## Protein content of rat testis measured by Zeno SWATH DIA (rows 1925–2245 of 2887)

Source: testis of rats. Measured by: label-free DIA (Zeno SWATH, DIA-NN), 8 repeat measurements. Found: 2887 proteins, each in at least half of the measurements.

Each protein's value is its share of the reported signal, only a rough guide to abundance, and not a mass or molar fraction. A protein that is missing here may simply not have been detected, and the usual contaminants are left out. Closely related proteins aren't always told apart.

Thymosin beta-4 (Tmsb4x): 41 ppm; Pre-B-cell leukemia transcription factor-interacting protein 1 (Pbxip1): 41 ppm; General transcription and DNA repair factor IIH helicase/translocase subunit XPB (Ercc3): 41 ppm; Ester hydrolase C11orf54 homolog (Q5U2Q3): 41 ppm; Peroxisomal biogenesis factor 3 (Pex3): 41 ppm; Protein YIPF3 (Yipf3): 41 ppm; Phospholipid phosphatase 3 (Plpp3): 41 ppm; Glutathione reductase (Gsr): 41 ppm; Phytanoyl-CoA dioxygenase, peroxisomal (Phyh): 41 ppm; Protein angel homolog 1 (Angel1): 41 ppm; Na(+)/H(+) exchange regulatory cofactor NHE-RF1 (Nherf1): 41 ppm; Disintegrin and metalloproteinase domain-containing protein 1 (Adam1): 41 ppm; Syntenin-1 (Sdcbp): 40 ppm; H(+)/Cl(-) exchange transporter 5 (Clcn5): 40 ppm, detected in 7 of 8; Reticulon-1 (Rtn1): 40 ppm; Leucine-rich repeat-containing protein 57 (Lrrc57): 40 ppm; Golgi-associated RAB2B interactor protein 3 (Garin3): 40 ppm; Peroxisomal acyl-coenzyme A oxidase 1 (Acox1): 40 ppm; Extracellular matrix protein 1 (Ecm1): 40 ppm; Sodium channel protein type 8 subunit alpha (Scn8a): 40 ppm; Protein OS-9 (Os9): 40 ppm; Alpha-synuclein (Snca): 40 ppm; Vacuolar protein sorting-associated protein 45 (Vps45): 40 ppm; DCN1-like protein 5 (Dcun1d5): 40 ppm; Exocyst complex component 8 (Exoc8): 40 ppm; F-box only protein 3 (Fbxo3): 40 ppm.
DNA repair protein XRCC1 (Xrcc1): 40 ppm; Arfaptin-1 (Arfip1): 40 ppm; N(4)-(Beta-N-acetylglucosaminyl)-L-asparaginase (Aga): 40 ppm; Adaptin ear-binding coat-associated protein 2 (Necap2): 40 ppm; Rho guanine nucleotide exchange factor 2 (Arhgef2): 40 ppm; PAT complex subunit CCDC47 (Ccdc47): 39 ppm; Ectonucleoside triphosphate diphosphohydrolase 1 (Entpd1): 39 ppm; Serine/threonine-protein kinase TAO3 (Taok3): 39 ppm; Ras-related protein Rab-9A (Rab9a): 39 ppm; Phosphatidylinositol-3-phosphatase SAC1 (Sacm1l): 39 ppm; Osteoclast-stimulating factor 1 (Ostf1): 39 ppm; ER membrane protein complex subunit 10 (Emc10): 39 ppm; Nuclear cap-binding protein subunit 2 (Ncbp2): 39 ppm; WD repeat-containing protein 26 (Wdr26): 39 ppm; Large ribosomal subunit protein mL38 (Mrpl38): 39 ppm; Transcriptional coactivator YAP1 (Yap1): 39 ppm; Protein sel-1 homolog 1 (Sel1l): 39 ppm; BRISC and BRCA1-A complex member 2 (Babam2): 39 ppm; Geranylgeranyl transferase type-2 subunit alpha (Rabggta): 39 ppm; KIF-binding protein (Kifbp): 38 ppm; Nonsense-mediated mRNA decay factor SMG9 (Smg9): 38 ppm; Brefeldin A-inhibited guanine nucleotide-exchange protein 2 (Arfgef2): 38 ppm; Long-chain-fatty-acid--CoA ligase 5 (Acsl5): 38 ppm; Protein VAC14 homolog (Vac14): 38 ppm; Ubiquitin thioesterase OTU1 (Yod1): 38 ppm; Leucine carboxyl methyltransferase 1 (Lcmt1): 38 ppm.
Large ribosomal subunit protein uL11m (Mrpl11): 38 ppm; SNARE-associated protein Snapin (Snapin): 38 ppm; Adipose-secreted signaling protein (Adissp): 38 ppm; Vesicle-associated membrane protein 8 (Vamp8): 38 ppm; Regulator of microtubule dynamics protein 3 (Rmdn3): 38 ppm; Ribosomal oxygenase 2 (Riox2): 38 ppm; Protein IWS1 homolog (Iws1): 37 ppm; Junction plakoglobin (Jup): 37 ppm; 8-oxo-dGDP phosphatase NUDT18 (Nudt18): 37 ppm; Glycogen synthase kinase-3 beta (Gsk3b): 37 ppm; DNA mismatch repair protein Msh2 (Msh2): 37 ppm; Vacuolar protein sorting-associated protein 28 homolog (Vps28): 37 ppm; Nuclear pore complex protein Nup98-Nup96 (Nup98): 37 ppm; Glycerate kinase (Glyctk): 37 ppm; Phosphatidylserine lipase ABHD16A (Abhd16a): 37 ppm; Sulfite oxidase, mitochondrial (Suox): 37 ppm; Dynein axonemal assembly factor 3 (Dnaaf3): 37 ppm; LIM domain-containing protein 2 (Limd2): 37 ppm; Complement factor D (Cfd): 37 ppm; BET1 homolog (Bet1): 37 ppm; Delta-1-pyrroline-5-carboxylate dehydrogenase, mitochondrial (Aldh4a1): 37 ppm; Peroxisomal carnitine O-octanoyltransferase (Crot): 37 ppm; Trans-Golgi network integral membrane protein TGN38 (Ttgn1): 37 ppm; ATP-binding cassette sub-family A member 17 (Abca17): 36 ppm; ER membrane protein complex subunit 2 (Emc2): 36 ppm; Neurolysin, mitochondrial (Nln): 36 ppm.
Ubiquitin-like modifier-activating enzyme ATG7 (Atg7): 36 ppm; Hsp90 co-chaperone Cdc37-like 1 (Cdc37l1): 36 ppm; A-kinase anchor protein 2 (Akap2): 36 ppm; Epsin-1 (Epn1): 36 ppm; Golgin subfamily A member 5 (Golga5): 36 ppm; Amidophosphoribosyltransferase (Ppat): 36 ppm; NADH dehydrogenase [ubiquinone] flavoprotein 3, mitochondrial (Ndufv3): 36 ppm; Solute carrier family 41 member 3 (Slc41a3): 36 ppm; Syntaxin-binding protein 2 (Stxbp2): 36 ppm; Vesicle transport through interaction with t-SNAREs homolog 1B (Vti1b): 36 ppm; Phosphatidylinositol 3,4,5-trisphosphate 5-phosphatase 2 (Inppl1): 36 ppm; Biogenesis of lysosome-related organelles complex 1 subunit 1 (Bloc1s1): 36 ppm; Epidermal growth factor receptor kinase substrate 8 (Eps8): 36 ppm; Ras-related protein Rab-12 (Rab12): 35 ppm; Striatin (Strn): 35 ppm; Rab3 GTPase-activating protein catalytic subunit (Rab3gap1): 35 ppm; Malignant T-cell-amplified sequence 1 (Mcts1): 35 ppm; Basal cell adhesion molecule (Bcam): 35 ppm; Glutaredoxin-2, mitochondrial (Glrx2): 35 ppm, detected in 7 of 8; Mitogen-activated protein kinase 9 (Mapk9): 35 ppm; Complement component C8 beta chain (C8b): 35 ppm; Unconventional myosin-Ib (Myo1b): 35 ppm; Integrin-linked kinase-associated serine/threonine phosphatase 2C (Ilkap): 35 ppm; Guanine nucleotide-binding protein subunit alpha-11 (Gna11): 35 ppm; Dynein axonemal heavy chain 1 (Dnah1): 35 ppm; Serine protease 46 (Prss46): 35 ppm.
Arylsulfatase B (Arsb): 35 ppm; Poly(ADP-ribose) glycohydrolase (Parg): 35 ppm; Dystrophin (Dmd): 35 ppm; Band 4.1-like protein 1 (Epb41l1): 35 ppm; Propionyl-CoA carboxylase beta chain, mitochondrial (Pccb): 35 ppm; Testis-specific gene 10 protein (Tsga10): 35 ppm; G-protein-signaling modulator 1 (Gpsm1): 35 ppm; SWI/SNF-related matrix-associated actin-dependent regulator of chromatin subfamily D member 2 (Smarcd2): 35 ppm; STE20-like serine/threonine-protein kinase (Slk): 35 ppm; Beta-galactoside alpha-2,6-sialyltransferase 1 (St6gal1): 35 ppm, detected in 4 of 8; Signal transducing adapter molecule 2 (Stam2): 35 ppm; CCR4-NOT transcription complex subunit 10 (Cnot10): 35 ppm; Troponin T, fast skeletal muscle (Tnnt3): 34 ppm, detected in 4 of 8; Peptidyl-prolyl cis-trans isomerase-like 3 (Ppil3): 34 ppm; Ubiquinone biosynthesis O-methyltransferase, mitochondrial (Coq3): 34 ppm; Ubiquitin domain-containing protein 1 (Ubtd1): 34 ppm; Galectin-3-binding protein (Lgals3bp): 34 ppm; Mitochondrial import inner membrane translocase subunit Tim21 (Timm21): 34 ppm, detected in 7 of 8; Glutaminase kidney isoform, mitochondrial (Gls): 34 ppm; N-acetylgalactosamine kinase (Galk2): 34 ppm; Oxidation resistance protein 1 (Oxr1): 34 ppm; Flotillin-1 (Flot1): 34 ppm; Gamma-butyrobetaine dioxygenase (Bbox1): 34 ppm; Probable cytosolic iron-sulfur protein assembly protein CIAO1 (Ciao1): 34 ppm; Dipeptidyl peptidase 1 (Ctsc): 34 ppm; Phosphatidylinositol 3-kinase catalytic subunit type 3 (Pik3c3): 34 ppm.
Brefeldin A-inhibited guanine nucleotide-exchange protein 1 (Arfgef1): 34 ppm; Coagulation factor XII (F12): 34 ppm; Spermatogenesis-defective protein 39 homolog (Vipas39): 34 ppm; Olfactomedin-like protein 3 (Olfml3): 34 ppm; Protein farnesyltransferase/geranylgeranyltransferase type-1 subunit alpha (Fnta): 34 ppm; Torsin-1A-interacting protein 2 (Tor1aip2): 34 ppm; N-alpha-acetyltransferase 35, NatC auxiliary subunit (Naa35): 34 ppm; ATP-dependent RNA helicase TDRD9 (Tdrd9): 34 ppm; Synaptotagmin-1 (Syt1): 34 ppm; Hepatoma-derived growth factor-related protein 2 (Hdgfl2): 34 ppm; Exocyst complex component 3 (Exoc3): 34 ppm; Alpha-N-acetylgalactosaminidase (Naga): 34 ppm; Ras-related GTP-binding protein A (Rraga): 34 ppm; Zinc finger CCCH domain-containing protein 18 (Zc3h18): 34 ppm; General transcription factor IIH subunit 2 (Gtf2h2): 34 ppm; MAP kinase-activated protein kinase 3 (Mapkapk3): 34 ppm; Cleavage and polyadenylation specificity factor subunit 4 (Cpsf4): 33 ppm; Etoposide-induced protein 2.4 homolog (Ei24): 33 ppm, detected in 7 of 8; Fatty-acid amide hydrolase 1 (Faah): 33 ppm; Protein NDRG1 (Ndrg1): 33 ppm; WD repeat-containing protein 18 (Wdr18): 33 ppm; Transcription elongation factor A protein 2 (Tcea2): 33 ppm; Bis(5'-adenosyl)-triphosphatase (Fhit): 33 ppm; Matrix Gla protein (Mgp): 33 ppm, detected in 6 of 8; FAST kinase domain-containing protein 4 (Tbrg4): 33 ppm; Protein O-glucosyltransferase 3 (Poglut3): 33 ppm.
Protein Niban 2 (Niban2): 33 ppm; Vesicle-associated membrane protein 7 (Vamp7): 33 ppm; Secretory carrier-associated membrane protein 1 (Scamp1): 33 ppm; Apoptosis regulator BAX (Bax): 33 ppm; Guanine nucleotide-binding protein subunit alpha-13 (Gna13): 33 ppm; Ankycorbin (Rai14): 32 ppm; Pre-mRNA-splicing factor RBM22 (Rbm22): 32 ppm; Ubiquitin carboxyl-terminal hydrolase 15 (Usp15): 32 ppm; Tyrosine-protein kinase Fyn (Fyn): 32 ppm; Protein kintoun (Dnaaf2): 32 ppm; Complement component receptor 1-like protein (Cr1l): 32 ppm, detected in 4 of 8; Rho GTPase-activating protein 29 (Arhgap29): 32 ppm; Extracellular superoxide dismutase [Cu-Zn] (Sod3): 32 ppm; mRNA cap guanine-N(7) methyltransferase (Rnmt): 32 ppm; Solute carrier family 2, facilitated glucose transporter member 1 (Slc2a1): 32 ppm; Arginine-hydroxylase NDUFAF5, mitochondrial (Ndufaf5): 32 ppm; Adenosine 5'-monophosphoramidase HINT3 (Hint3): 32 ppm; Sideroflexin-1 (Sfxn1): 32 ppm; NFATC2-interacting protein (Nfatc2ip): 32 ppm; Carbonic anhydrase 5B, mitochondrial (Ca5b): 32 ppm, detected in 7 of 8; ADP-ribosylation factor GTPase-activating protein 2 (Arfgap2): 32 ppm; Zinc finger CCCH domain-containing protein 14 (Zc3h14): 32 ppm; Sodium/potassium-transporting ATPase subunit beta-3 (Atp1b3): 32 ppm; Tropomodulin-2 (Tmod2): 32 ppm, detected in 5 of 8; Ubiquitin-associated domain-containing protein 1 (Ubac1): 32 ppm; Deoxyuridine 5'-triphosphate nucleotidohydrolase (Dut): 32 ppm.
Small VCP/p97-interacting protein (Svip): 32 ppm; Collagen alpha-1(III) chain (Col3a1): 32 ppm; Elongation factor G, mitochondrial (Gfm1): 31 ppm; Coagulation factor XIII A chain (F13a1): 31 ppm; RNA-binding protein NOB1 (Nob1): 31 ppm; THO complex subunit 1 (Thoc1): 31 ppm; Exocyst complex component 2 (Exoc2): 31 ppm; Ribose-phosphate pyrophosphokinase 2 (Prps2): 31 ppm; Steroidogenic acute regulatory protein, mitochondrial (Star): 31 ppm; Glycosyltransferase 8 domain-containing protein 1 (Glt8d1): 31 ppm; Intracellular hyaluronan-binding protein 4 (Habp4): 31 ppm; Mitofusin-1 (Mfn1): 31 ppm; Carboxypeptidase N catalytic chain (Cpn1): 31 ppm; Jupiter microtubule associated homolog 2 (Jpt2): 31 ppm; Ectonucleoside triphosphate diphosphohydrolase 5 (Entpd5): 31 ppm; Inactive hydroxysteroid dehydrogenase-like protein 1 (Hsdl1): 31 ppm; Small ribosomal subunit protein mS31 (Mrps31): 31 ppm; General transcription factor IIF subunit 2 (Gtf2f2): 31 ppm; Flavin-containing monooxygenase 3 (Fmo3): 31 ppm; Beclin-1 (Becn1): 31 ppm; Bcl-2-like protein 1 (Bcl2l1): 31 ppm; Latent-transforming growth factor beta-binding protein 2 (Ltbp2): 31 ppm, detected in 6 of 8; Striatin-3 (Strn3): 30 ppm; NAD-dependent protein deacetylase sirtuin-1 (Sirt1): 30 ppm; Aldehyde dehydrogenase family 16 member A1 (Aldh16a1): 30 ppm; Mortality factor 4-like protein 1 (Morf4l1): 30 ppm.
Cysteine sulfinic acid decarboxylase (Csad): 30 ppm; GTP-binding protein 4 (Gtpbp4): 30 ppm; Protein kinase C delta type (Prkcd): 30 ppm; Transforming growth factor beta receptor type 3 (Tgfbr3): 30 ppm; Cytosolic Fe-S cluster assembly factor NUBP2 (Nubp2): 30 ppm; Steryl-sulfatase (Sts): 30 ppm; Translation initiation factor eIF2B subunit alpha (Eif2b1): 30 ppm; Neprilysin (Mme): 30 ppm; Coxsackievirus and adenovirus receptor homolog (Cxadr): 30 ppm, detected in 7 of 8; Multiple inositol polyphosphate phosphatase 1 (Minpp1): 30 ppm; 5-oxoprolinase (Oplah): 30 ppm; Retinaldehyde dehydrogenase 3 (Aldh1a3): 30 ppm; Lipase maturation factor 2 (Lmf2): 30 ppm; Ras association domain-containing protein 2 (Rassf2): 30 ppm; Thioredoxin-related transmembrane protein 2 (Tmx2): 30 ppm; CD151 antigen (Cd151): 30 ppm, detected in 5 of 8; Gametogenetin-binding protein 1 (Ggnbp1): 30 ppm; IgG receptor FcRn large subunit p51 (Fcgrt): 30 ppm; Tubulin-specific chaperone E (Tbce): 30 ppm; C-terminal-binding protein 2 (Ctbp2): 30 ppm; NADH dehydrogenase [ubiquinone] 1 alpha subcomplex assembly factor 3 (Ndufaf3): 29 ppm; Cytochrome P450 4F4 (Cyp4f4): 29 ppm; Peflin (Pef1): 29 ppm; Ras/Rap GTPase-activating protein SynGAP (Syngap1): 29 ppm, detected in 5 of 8; Protein GPR107 (Gpr107): 29 ppm; E3 ubiquitin-protein ligase RING2 (Rnf2): 29 ppm.
RNA-binding protein 5 (Rbm5): 29 ppm; SR-related and CTD-associated factor 8 (Scaf8): 29 ppm; Inositol 1,4,5-trisphosphate-gated calcium channel ITPR1 (Itpr1): 29 ppm; Casein kinase I isoform gamma-3 (Csnk1g3): 29 ppm; RNA-binding protein 44 (Rbm44): 29 ppm; Sarcosine dehydrogenase, mitochondrial (Sardh): 29 ppm; Galactose mutarotase (Galm): 29 ppm; Ubiquitin carboxyl-terminal hydrolase CYLD (Cyld): 29 ppm; Protein tyrosine phosphatase type IVA 2 (Ptp4a2): 29 ppm; Protein kinase C epsilon type (Prkce): 29 ppm, detected in 7 of 8; Coiled-coil domain-containing protein 22 (Ccdc22): 29 ppm; Calpain-1 catalytic subunit (Capn1): 29 ppm; Thioredoxin domain-containing protein 3 (Nme8): 29 ppm; NADH-ubiquinone oxidoreductase chain 5 (Mt-nd5): 29 ppm; Nuclear pore complex protein Nup107 (Nup107): 29 ppm; THO complex subunit 5 homolog (Thoc5): 29 ppm; Thiamine-triphosphatase (Thtpa): 29 ppm; Regulator of microtubule dynamics protein 1 (Rmdn1): 29 ppm; Integral membrane protein 2B (Itm2b): 29 ppm; Aprataxin (Aptx): 29 ppm; Glutathione S-transferase kappa 1 (Gstk1): 29 ppm; Calcium/calmodulin-dependent protein kinase type 1 (Camk1): 29 ppm, detected in 7 of 8; Vacuolar-sorting protein SNF8 (Snf8): 29 ppm; D-2-hydroxyglutarate dehydrogenase, mitochondrial (D2hgdh): 29 ppm; Insulin-like 3 (Insl3): 29 ppm; Sterol 26-hydroxylase, mitochondrial (Cyp27a1): 29 ppm.
Kinesin-like protein KIF1B (Kif1b): 29 ppm, detected in 7 of 8; Integrin alpha-1 (Itga1): 29 ppm; GRIP1-associated protein 1 (Gripap1): 28 ppm; Guanine nucleotide exchange factor for Rab-3A (Rab3il1): 28 ppm; Breast cancer anti-estrogen resistance protein 1 (Bcar1): 28 ppm; GPI-anchor transamidase component PIGS (Pigs): 28 ppm; Aquaporin-7 (Aqp7): 28 ppm; Serum paraoxonase/lactonase 3 (Pon3): 28 ppm; Pescadillo homolog (Pes1): 28 ppm; Malonyl-CoA decarboxylase, mitochondrial (Mlycd): 28 ppm; Cilia- and flagella-associated protein 418 (Cfap418): 28 ppm; UBX domain-containing protein 4 (Ubxn4): 28 ppm; Nck-associated protein 1 (Nckap1): 28 ppm; E3 ubiquitin-protein ligase CBL-B (Cblb): 28 ppm; Immunoglobulin-binding protein 1 (Igbp1): 28 ppm, detected in 5 of 8; Lambda-crystallin homolog (Cryl1): 28 ppm, detected in 7 of 8; Glycerophosphodiester phosphodiesterase 1 (Gde1): 28 ppm; Acyl-coenzyme A diphosphatase NUDT19 (Nudt19): 28 ppm; Cyclin-dependent kinase 11B (Cdk11b): 28 ppm; Deoxyhypusine hydroxylase (Dohh): 28 ppm; CD9 antigen (Cd9): 28 ppm; 2-methoxy-6-polyprenyl-1,4-benzoquinol methylase, mitochondrial (Coq5): 28 ppm; SWI/SNF-related matrix-associated actin-dependent regulator of chromatin subfamily E member 1 (Smarce1): 28 ppm; Protein argonaute-2 (Ago2): 27 ppm; Protein unc-45 homolog A (Unc45a): 27 ppm; Adipocyte enhancer-binding protein 1 (Aebp1): 27 ppm.
EARP and GARP complex-interacting protein 1 (Eipr1): 27 ppm; Latent-transforming growth factor beta-binding protein 1 (Ltbp1): 27 ppm; Serine/threonine-protein phosphatase 2A 55 kDa regulatory subunit B delta isoform (Ppp2r2d): 27 ppm; Large ribosomal subunit protein bL17m (Mrpl17): 27 ppm; Iron-sulfur clusters transporter ABCB7, mitochondrial (Abcb7): 27 ppm; 1-phosphatidylinositol 4,5-bisphosphate phosphodiesterase delta-1 (Plcd1): 27 ppm; Emerin (Emd): 27 ppm; Peroxisomal membrane protein 11A (Pex11a): 27 ppm, detected in 7 of 8; Proton-coupled zinc antiporter SLC30A1 (Slc30a1): 27 ppm; Diphosphomevalonate decarboxylase (Mvd): 27 ppm; Methylthioribose-1-phosphate isomerase (Mri1): 27 ppm; IQ motif and SEC7 domain-containing protein 3 (Iqsec3): 27 ppm, detected in 7 of 8; Coagulation factor IX (F9): 27 ppm, detected in 7 of 8; Thiopurine S-methyltransferase (Tpmt): 27 ppm; Ig lambda-2 chain C region (P20767): 27 ppm, detected in 6 of 8; Dynein regulatory complex subunit 2 (Ccdc65): 27 ppm, detected in 7 of 8; Spermatogenesis-associated protein 32 (Spata32): 27 ppm; Vascular cell adhesion protein 1 (Vcam1): 26 ppm; Guanine nucleotide-binding protein-like 3 (Gnl3): 26 ppm; UBX domain-containing protein 11 (Ubxn11): 26 ppm; Olfactomedin-like protein 1 (Olfml1): 26 ppm; E3 ubiquitin-protein ligase RNF114 (Rnf114): 26 ppm; Ras-related protein Rab-3A (Rab3a): 26 ppm, detected in 5 of 8; UPF0598 protein C8orf82 homolog (Q642A4): 26 ppm; Transcription factor A, mitochondrial (Tfam): 26 ppm; Tyrosine-protein phosphatase non-receptor type 9 (Ptpn9): 26 ppm.
Fascin (Fscn1): 26 ppm; GTP-binding protein 1 (Gtpbp1): 26 ppm; Rano class II histocompatibility antigen, D-1 beta chain (RT1-Db1): 26 ppm; Lipid droplet-regulating VLDL assembly factor AUP1 (Aup1): 26 ppm; Large subunit GTPase 1 homolog (Lsg1): 26 ppm; Tetratricopeptide repeat protein 39B (Ttc39b): 26 ppm; Translation initiation factor eIF2B subunit delta (Eif2b4): 26 ppm; Short coiled-coil protein (Scoc): 26 ppm; Protein IMPACT (Impact): 26 ppm.